Title: BT_2924 (Acetyl-CoA synthetase) in Bacteroides thetaiotaomicron

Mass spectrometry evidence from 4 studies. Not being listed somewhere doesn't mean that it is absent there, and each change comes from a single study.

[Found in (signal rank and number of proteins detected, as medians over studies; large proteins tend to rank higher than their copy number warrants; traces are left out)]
- cultured cells (Bacteroides thetaiotaomicron with Agathobacter rectalis)	rank 460 of 2000 (1 study)
- cultured cells	rank 490 of 1900 (4 studies, 410 to 1200)

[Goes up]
- egg-white protein vs glucose as sole carbon source, in Bacteroides thetaiotaomicron VPI-5482 cultures in minimal medium: 1.7× (n=3)
- mucin vs glucose as sole carbon source, in Bacteroides thetaiotaomicron VPI-5482 cultures in minimal medium: 1.9× (n=3)